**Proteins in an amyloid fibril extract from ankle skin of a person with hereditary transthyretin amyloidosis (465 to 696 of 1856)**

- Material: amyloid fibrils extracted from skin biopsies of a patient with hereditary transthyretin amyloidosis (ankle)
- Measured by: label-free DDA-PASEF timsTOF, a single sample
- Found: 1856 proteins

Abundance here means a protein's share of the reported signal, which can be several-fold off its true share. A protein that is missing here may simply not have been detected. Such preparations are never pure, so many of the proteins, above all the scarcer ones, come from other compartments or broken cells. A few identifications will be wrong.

gene	amount (ppm)
EEF1G	190
SLC25A1	190
HNRNPA1	190
MPO	190
PLA2G4F	190
XRCC6	190
FBLN2	190
RAB7A	190
PDHB	190
PSMB4	190
OCIAD1	190
CACNA2D1	190
TLN1	190
PSMB5	180
ZMPSTE24	180
HSPE1	180
SPCS2	180
RPL32	180
PRDX6	180
MBLAC2	180
GNG12	180
PSMA6	180
OPA1	180
ACP2	180
RAB35	180
POSTN	180
SERPINB7	180
DCN	180
LCE1C	180
PSAPL1	170
TMEM109	170
SLC25A6	170
H1-5	170
TKT	170
CFH	170
CLEC2B	170
PLBD1	170
ETFDH	170
NCLN	170
GNB4	170
CPNE1	170
CNTN1	170
RPS4X	170
CYB5B	170
ATP5MF	170
PA2G4	170
TCP1	170
RAB2A	170
P4HA1	170
GPC1	170
SDR16C5	170
IARS2	170
GPI	170
NCSTN	170
PTBP1	170
TPP1	170
DECR1	170
ATP1B1	170
NDUFV2	170
PRCP	170
RACK1	170
GATM	170
KRT31	170
H3C1	170
RPLP0	170
SUCLG2	170
GAA	160
TM9SF2	160
RPL27A	160
GSTK1	160
CTSV	160
TIMP3	160
SEC61A1	160
EZR	160
NDUFB3	160
SERPINB1	160
IGHA1	160
RPS17	160
AGPS	160
HNRNPA2B1	160
ACTB	160
EIF4A1	160
PSMA7	160
DSTN	160
PLXNB2	160
ADAM15	160
ATAD3A	160
SPRR2G	160
RAC1	160
SRSF7	160
KRT15	160
DUOX1	150
GNAI3	150
RPL10	150
KRT19	150
MAGT1	150
SDR9C7	150
CD36	150
ACOX3	150
IGHM	150
SPCS3	150
PSMA3	150
PDCD6	150
NDUFAB1	150
RPSA	150
SPINK5	150
GNAS	150
RPLP2	150
SEL1L	150
MFGE8	150
SERPINB2	150
NIPSNAP2	150
FH	140
RPS12	140
RAB11B	140
CLIC1	140
CAVIN1	140
DHRS7B	140
ETFA	140
HSD17B12	140
RPL28	140
RPS26	140
CAPZA1	140
ATP5ME	140
ATP6V0A1	140
PIGT	140
SSBP1	140
IGHG2	140
SLC2A1	130
CTSA	130
CAST	130
NDUFS8	130
NDUFA8	130
IVL	130
CAPG	130
CD47	130
CTSH	130
TNXB	130
BANF1	130
SPTBN1	130
CDCP1	130
PSAP	130
CCT2	130
RPL22	130
TECR	130
STT3B	130
PON2	130
NIBAN2	130
RPS3A	130
ADAM10	130
NDUFA11	130
HNRNPK	130
RPS18	130
AHCY	130
STXBP3	130
NPC1	130
H1-4	130
ACTR3	130
C5	130
ALDH6A1	130
GNAI1	130
PGAM1	130
RARS1	120
EHD2	120
PCBP1	120
EPPK1	120
LAP3	120
PSMC2	120
CLEC2A	120
QSOX1	120
NPM1	120
NCL	120
CCT3	120
CXCL12	120
ACAA1	120
HSPA2	120
ARF6	120
NDUFA10	120
CXCL14	120
THY1	120
ACTR2	120
CALML3	120
DHRS1	120
MDH1	120
CSTB	120
PSAT1	120
THEM6	120
RPS23	120
BSG	120
EIF6	120
PSMA4	120
CKB	120
LACTB	120
CTSC	120
CD1A	120
RPL9	120
RAB10	120
PLXDC2	120
EBP	120
OXCT1	120
CSNK2A1	120
DHODH	110
MTX2	110
AK2	110
IDH3B	110
PRDX5	110
TSPAN14	110
RPL19	110
PAICS	110
CD276	110
RPL24	110
CLDN1	110
COL17A1	110
PSMB6	110
RPL23	110
MYO1C	110
SPTBN2	110
NPEPPS	110
GNPAT	110
PEX11B	110
RPL15	110
SUCLG1	110
MTCH1	110
TMX1	110
PSMA2	110
TAGLN	110
RPL37A	110
LGALS3BP	110
RPL5	110
ARPC2	110
CFHR5	110
ALOX15B	110